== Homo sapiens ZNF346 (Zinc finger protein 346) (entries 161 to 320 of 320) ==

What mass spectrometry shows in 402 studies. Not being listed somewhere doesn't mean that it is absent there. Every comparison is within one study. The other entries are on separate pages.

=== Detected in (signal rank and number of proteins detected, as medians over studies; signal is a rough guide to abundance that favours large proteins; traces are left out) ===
DLD-1 cells: no. 4600 of 8900 (3 studies, 4400 to 6000)
neural stem cells: no. 4500 of 8400 (2 studies, 3700 to 5200)
medulloblastoma: no. 4300 of 7700 (2 studies, 4000 to 4500)
AML cells: no. 4000 of 6600 (1 study)
MEG-01 cells: no. 4200 of 7300 (2 studies, 3800 to 4600)
HAP1 cells: no. 4200 of 7100 (7 studies, 2400 to 5600)
LNCaP cells: no. 4000 of 6700 (3 studies, 3800 to 4300)
fibroblasts (Homo sapiens with human cytomegalovirus): no. 4000 of 6600 (1 study)
JeKo-1 cells: no. 3700 of 5500 (1 study)
293T cells: no. 4300 of 7600 (1 study)
gastric cancer cell lines: no. 4300 of 7500 (1 study)
peripheral blood mononuclear cells: no. 3900 of 6300 (1 study)
HFFF-TERT fibroblasts (Homo sapiens with Human betaherpesvirus 5): no. 3900 of 6200 (1 study)
HMC3 cells: no. 4500 of 8100 (2 studies, 3800 to 5200)
JJN-3 cells: no. 4600 of 8400 (1 study)
HaCaT cells: no. 4600 of 8400 (3 studies, 3500 to 5000)
293T cells (Homo sapiens with Severe acute respiratory syndrome coronavirus 2): no. 4400 of 7600 (1 study)
cervical squamous cell carcinoma cells: no. 4000 of 6300 (1 study)
A549 cells (Homo sapiens with Simian adenovirus Y25 with Severe acute respiratory syndrome coronavirus 2): no. 4000 of 6400 (1 study)
PANC-1 cells: no. 4100 of 6600 (3 studies, 3700 to 4200)
brain organoids (Homo sapiens with Oropouche virus): no. 3600 of 5200 (1 study)
T cells: no. 3700 of 5400 (1 study)
SK-N-BE(2) cells (Homo sapiens with Human alphaherpesvirus 3): no. 3800 of 5600 (1 study)
RC-K8 cells: no. 4500 of 7800 (1 study)
Caco-2 cells: no. 4000 of 6300 (2 studies, 3100 to 4900)
medulloblastoma tumor: no. 4600 of 8300 (1 study)
glioblastoma cells: no. 4800 of 8700 (2 studies, 4300 to 5200)
SK-MEL-2 cells: no. 4100 of 6600 (1 study)
OPM-2 cells: no. 4600 of 8100 (1 study)
RKO cells: no. 4100 of 6300 (2 studies, 3500 to 4700)
iPSC-derived myoblasts: no. 3900 of 5700 (1 study)
melanoma: no. 4400 of 7400 (2 studies, 4400 to 4500)
peripheral blood leukemia cells: no. 3900 of 5700 (2 studies)
A431 cells: no. 4600 of 8000 (2 studies, 4500 to 4800)
proximal tubular epithelial cells: no. 4100 of 6400 (1 study)
iPSC-derived neurons: no. 4300 of 6900 (5 studies, 2200 to 4400)
hTERT RPE-1 cells: no. 4600 of 7800 (2 studies, 4400 to 4800)
mesenchymal stem cells: no. 4400 of 7200 (2 studies, 4300 to 4500)
A549 cells (Homo sapiens with Human adenovirus C serotype 5): no. 3900 of 5600 (1 study)
U2OS cells: no. 4700 of 8000 (5 studies, 3500 to 5700)
SKOV3-IP1 cells: no. 4200 of 6300 (1 study)
kidney tubular epithelial cells: no. 5000 of 9200 (1 study)
EBC-1 cells: no. 4400 of 7100 (1 study)
choroid plexus organoids: no. 4200 of 6300 (1 study)
Huh7 cells (Homo sapiens with Severe acute respiratory syndrome coronavirus 2): no. 4600 of 7600 (1 study)
DAOY cells: no. 4400 of 7000 (1 study)
A2780 cells: no. 4600 of 7600 (2 studies, 4400 to 4800)
PLB-985 cells: no. 4100 of 5900 (1 study)
pericytes: no. 4300 of 6500 (1 study)
SK-MEL-147 cells: no. 4800 of 8000 (1 study)
KM12 cells: no. 4400 of 6700 (1 study)
fibroblasts: no. 4600 of 7200 (2 studies, 4300 to 4800)
retinal pigment epithelium: no. 4500 of 7100 (1 study)
PSN1 cells: no. 5100 of 8900 (1 study)
cultured breast cell line: no. 4500 of 6900 (1 study)
osteosarcoma cells: no. 4500 of 7100 (1 study)
NCI-H929 cells: no. 5000 of 8500 (1 study)
articular chondrocytes: no. 4600 of 7200 (1 study)
mesangial cells: no. 4500 of 6800 (1 study)
GSC456 glioblastoma stem cells: no. 4600 of 7000 (1 study)
pericytes (Homo sapiens with Human immunodeficiency virus 1 with Severe acute respiratory syndrome coronavirus 2): no. 4500 of 6500 (1 study)
BT-549 cells: no. 4800 of 7500 (1 study)
Huh7 cells (Homo sapiens with MERS coronavirus): no. 4600 of 6900 (1 study)
H441 cells: no. 4900 of 7600 (1 study)
Calu-3 cells: no. 4800 of 7400 (2 studies, 4800 to 4900)
jejunal enteroids: no. 4600 of 6700 (1 study)
MM.1S cells: no. 5000 of 7600 (2 studies, 4300 to 5600)
hESC-derived organoids: no. 4800 of 7200 (1 study)
microglia: no. 4800 of 7200 (1 study)
cultured cancer cells: no. 5200 of 8300 (1 study)
Caco-2 cells (Homo sapiens with Severe acute respiratory syndrome coronavirus 2): no. 4900 of 7400 (1 study)
WM239A cells: no. 4800 of 7100 (1 study)
Calu-3 cells (Homo sapiens with Severe acute respiratory syndrome coronavirus 2): no. 5000 of 7400 (3 studies, 3500 to 5100)
iPSC-derived retinal pigment epithelium: no. 5100 of 7600 (1 study)
NCI-H2030 cells: no. 5300 of 7900 (1 study)
NCI-H1975 cells: no. 5400 of 7900 (1 study)
HT-1080 cells: no. 5600 of 8500 (2 studies)
ovarian tumor: no. 5500 of 8100 (2 studies, 5100 to 6000)
foreskin fibroblasts: no. 5800 of 9000 (1 study)
LS1034 cells: no. 5500 of 7900 (1 study)
lymphoma cell lines: no. 5900 of 9100 (1 study)
iPSC-derived macrophages: no. 6100 of 9100 (1 study)

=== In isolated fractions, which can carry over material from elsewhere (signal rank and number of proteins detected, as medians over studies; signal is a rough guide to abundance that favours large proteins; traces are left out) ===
HEK293 cells, nucleoplasm: no. 110 of 4000 (1 study)
HEK293F cells, nucleus: no. 920 of 5100 (1 study)
HEK293 cells, chromatin: no. 900 of 4500 (1 study)
HEK293 cells, Sarkosyl-soluble fraction: no. 910 of 3300 (1 study)
U2OS cells, chromatin: no. 1100 of 4400 (2 studies, 870 to 1400)
foreskin fibroblasts, nucleus: no. 1200 of 4500 (1 study)

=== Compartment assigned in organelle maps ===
nucleus: U2OS cells, NCI-H1568 cells, NCI-H1975 cells, NCI-H2009 cells, NCI-H727 cells, Flp-In 293 cells, HEK293 cells, iNeurons, CFBE41o- cells
high-density nucleosol, including ribosome: HCC827 cells, MCF7 cells, NCI-H322 cells, U251 cells

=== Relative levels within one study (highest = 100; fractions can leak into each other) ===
HCC1954 cells 100, MCF7 cells 64, HCC1937 cells 61, LCC2 cells 53, down to HCC70 cells 39
HEK293T cells 100, U2OS cells 69, HCT116 cells 44, RPE1 cells 43
SNU-182 cells 100, HLE cells 80, HLF cells 61, HuH-6 cells 55, down to PLC/PRF/5 cells 17
LPS141 cells 100, BLM cells 79, Jurkat cells 74, K562 cells 74, down to NCI-H1975 cells 37
MIA PaCa-2 cells 100, SW1990 cells 83, AsPC-1 cells 73, PANC-1 cells 59, down to HPAC cells 36
SNU-182 cells 100, HLE cells 80, PH5CM-LTb1 cells 70, HLF cells 61, down to PLC/PRF/5 cells 17
fractions of neural stem cells: nucleus 100, whole 24, cytosol 20

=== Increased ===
gemcitabine (20 nM, 24 h) vs untreated — human A375 melanoma cells — 1.6-fold (n=3)
3D culture vs 2D culture — human C3A hepatocellular carcinoma cells — 1.5-fold (n=3)
FBL knockdown vs scrambled control, 96 h — cultured human cells — 1.6-fold (n=3)
14 days of differentiation (PBS) vs undifferentiated — human neural stem cells differentiated in culture for 14 days vs human neural stem cells in culture — 1.6-fold (n=3)
embryoid bodies vs iPSCs — embryoid bodies differentiated from human hi12 iPSCs vs human hi12 induced pluripotent stem cells — 1.5-fold (n=3)
MRPS31 knockout vs wild type — human HEK293 cells — 1.9-fold (n=4)
cysteine-free medium vs complete medium (24 h) — human HEK293T cells — 1.5-fold (n=4)
narciclasine (24 h) vs DMSO — human HMC3 microglial cells — 1.6-fold (n=3)
50 µM mitragynine (24 h) vs DMSO vehicle — human HT-29 colorectal adenocarcinoma cells — 1.5-fold (n=5)
induced hepatocytes vs iPSCs, both control — induced hepatocytes differentiated from human iPSCs in culture vs human induced pluripotent stem cells — 2-fold (n=5)
day 28 of neuronal differentiation vs undifferentiated iPSCs — human KOLF2.1J iPSCs differentiated into neurons in culture — 1.6-fold (n=5)

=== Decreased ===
22Rv1 prostate cancer cells vs benign RWPE-1 cells, both in MEM — human 22Rv1 prostate cancer cells vs human RWPE-1 benign prostate epithelial cells — 2.5-fold (n=3)
EBV infection (2 days) vs uninfected — primary B cells isolated from human peripheral blood and cultured — 1.3-fold (n=3)
EBV infection (4 days) vs uninfected — primary B cells isolated from human peripheral blood and cultured — 1.5-fold (n=3)
prototypic OROV BeAn infection vs mock — brain organoids derived from human induced pluripotent stem cells — 2.2-fold (n=3)
novel reassortant OROV infection vs mock — brain organoids derived from human induced pluripotent stem cells — 3.4-fold (n=3)
120 days of differentiation vs undifferentiated stem cells — human neocortex-derived neuroepithelial stem cell cultures — 1.6-fold (n=2)
MG132 vs DMSO in complete medium — human HEK293T cells — 1.7-fold (n=4)
MG132 vs DMSO in cysteine-free medium — human HEK293T cells — 1.5-fold (n=4)
day 60 vs day 5 of maturation, cTnC D65A mutant — human iPSC-derived cardiomyocytes — 11-fold (n=3)
imatinib-resistant ImR vs parental K562, both drug-free — human K562 chronic myeloid leukemia cells and their imatinib-resistant derivative ImR — 1.7-fold (n=4)
LNCaP prostate cancer cells vs benign RWPE-1 cells, both in MEM — human LNCaP prostate cancer cells vs human RWPE-1 benign prostate epithelial cells — 2-fold (n=3)
palbociclib (7 days) vs DMSO, in serum-containing medium — human MDA-MB-231 breast cancer cells — 1.3-fold (n=2)
M1 polarization (LPS + IFN-gamma) vs M2 polarization (IL-4 + IL-13) — in vitro polarized macrophages derived from blood monocytes of healthy donors — quantified only in M2 macrophages (n=3)
wheldone (1 µM, 24 h) vs DMSO — human OV231 ovarian cancer cells — 1.5-fold (n=3)
JNJ-64619178 plus indisulam (96 h) vs DMSO — human PSN1 pancreatic cancer cells — 1.9-fold (n=8)
day 18 vs day 0 of neuronal induction, 2D culture — human ReNcell neural stem cells differentiated into neurons — 1.6-fold (n=2)
Semliki Forest virus infection vs mock — human THP-1 cells — quantified only in mock (n=4)
aging vs control — human WI-38 fibroblast cells — 1.6-fold

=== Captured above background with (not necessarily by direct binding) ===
TRIM25-R54P vs no TRIM25 (knockout), 32 h after Sindbis virus infection — TRIM25 co-immunoprecipitations from TRIM25-knockout human 293T cells with doxycycline-inducible TRIM25 — 3-fold (n=3)
pri-mir-142 pull-down vs no bait — RNA pull-downs from human cell extract — 28-fold (n=2)
BirA*-METTL16 (N-terminal) pull-down vs NLS-BirA* — streptavidin BioID pull-downs from human HEK293 T-REx Flp-In cells — quantified only in METTL16 N-term (n=3)
BirA-ADAR1 p110 vs BirA-GFP, untreated — BioID proximity-labeling pull-downs from human Flp-In T-REx 293 cells — quantified only in p110 untreated (n=3)
BirA-ADAR1 p110 vs BirA-GFP, both interferon alpha 2a treated — BioID proximity-labeling pull-downs from human Flp-In T-REx 293 cells — quantified only in p110 IFN (n=3)
BirA-ADAR1 p110 vs BirA-GFP, both poly(I:C) treated — BioID proximity-labeling pull-downs from human Flp-In T-REx 293 cells — quantified only in p110 poly(I:C) (n=3)
ZCCHC4-GFP pull-down vs GFP alone — anti-GFP pull-downs from human HEK293 cells expressing ZCCHC4-GFP vs anti-GFP pull-downs from human HEK293 cells expressing GFP — 4.3-fold (n=6)
EHMT2-BirA*Flag pull-down vs BirA*Flag alone — streptavidin pull-downs from human HEK293 cells — quantified only in EHMT2 BioID (n=3)
AMP-Rlig1 pull-down vs bead control, unstressed cells — pull-downs with recombinant AMP-Rlig1 from lysates of human HEK293 Rlig1-knockout cells vs pull-downs with beads alone from lysates of human HEK293 Rlig1-knockout cells — quantified only in AMP-Rlig1 (n=3)
K57A-Rlig1 pull-down vs bead control, unstressed cells — pull-downs with recombinant K57A-Rlig1 from lysates of human HEK293 Rlig1-knockout cells vs pull-downs with beads alone from lysates of human HEK293 Rlig1-knockout cells — quantified only in K57A-Rlig1 (n=3)
organic solvent extraction of cross-linked nucleic acid-protein complexes vs total cell lysate — human 293T cells — 4.8-fold (n=3)
CEP70 CC1-2 fragment pull-down vs RAF1 control pull-down — anti-FLAG pull-downs from human HEK293T cells transfected with N-terminal Strep-Flag-tagged constructs — quantified only in CEP70 CC1-2 (n=6)
K1 anti-dsRNA antibody pull-down vs control — anti-dsRNA antibody pull-downs from human HEK293T cell lysate — 5.3-fold (n=4)
K1 anti-dsRNA antibody pull-down vs control, after RNase T1 treatment — anti-dsRNA antibody pull-downs from RNase T1-treated human HEK293T cell lysate — quantified only in K1 antibody (n=4)
biotin-poly(I:C) pull-down vs control beads — streptavidin bead pull-downs from human HEK293T cell lysate — 46-fold (n=4)
Flag-YTHDC1 pull-down vs empty vector pull-down — anti-FLAG pull-downs from human HEK293T cells — 3.5-fold (n=3)
wild-type FUS-eGFP pull-down vs untargeted control pull-down — anti-GFP pull-downs from human iPSC-derived neurons — quantified only in FUS WT (n=3)
P525L FUS-eGFP pull-down vs untargeted control pull-down — anti-GFP pull-downs from human iPSC-derived neurons — quantified only in FUS P525L (n=3)
poly(I:C) vs poly(C) — nucleic acid affinity pull-downs from lysates of human THP-1 cells — 32-fold (n=4)
poly(A:U) vs poly(U) — nucleic acid affinity pull-downs from lysates of human THP-1 cells — 59-fold (n=4)
RNA:ISD hybrid vs single-stranded ISD DNA — nucleic acid affinity pull-downs from lysates of human THP-1 cells — quantified only in RNA:DNA hybrid (n=3)
MXP probe pull-down vs DMSO beads — pull-downs from lysates of BRCA1-corrected human UWB1.289 ovarian cancer cells — quantified only in Corrected MXP (n=2)
MXP probe pull-down vs negative-control probe MXP-NC — pull-downs from lysates of BRCA1-corrected human UWB1.289 ovarian cancer cells — quantified only in Corrected MXP (n=2)

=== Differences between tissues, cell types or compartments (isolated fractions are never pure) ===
nucleus vs cytosol, resting cells — Homo sapiens CD4+ T cells — 4.7-fold higher (n=3)
nucleus vs cytoplasm in mock-infected cells — Homo sapiens cultured cells — 42-fold higher (n=4)
foreskin fibroblasts vs H9 embryonic stem cells — Homo sapiens — 1.5-fold lower (n=3)
nuclear vs cytoplasmic fraction, mock-infected — Homo sapiens foreskin fibroblasts — quantified only in Nucleus mock (n=3)
nuclear fraction vs cytoplasmic fraction — Homo sapiens HEK293F cells — quantified only in nucleus input (n=4)
nucleus vs whole cell input — human neural stem cells — 3.6-fold higher (n=4)
nucleus vs cytosol — human neural stem cells — 5-fold higher (n=4)
hSYN1::dTomato+ neurons vs SOX2::EGFP+ progenitors at day 40 — Homo sapiens — 1.3-fold higher (n=3)

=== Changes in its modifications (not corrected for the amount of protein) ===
K242 acetylation (Q9UL40): HDAC3 knockout with catalytically inactive HDAC3 vs wild type — human HAP1 cells — 1.6-fold higher (n=3)
K95 acetylation (Q9UL40): HDAC3 knockout with catalytically inactive HDAC3 vs wild type — human HAP1 cells — 1.4-fold higher (n=3)
S122 phosphorylation (Q9UL40): vvDD-IL2 vaccinia virus infection vs mock — human PANC-1 pancreatic carcinoma cells — 6.9-fold higher (n=4)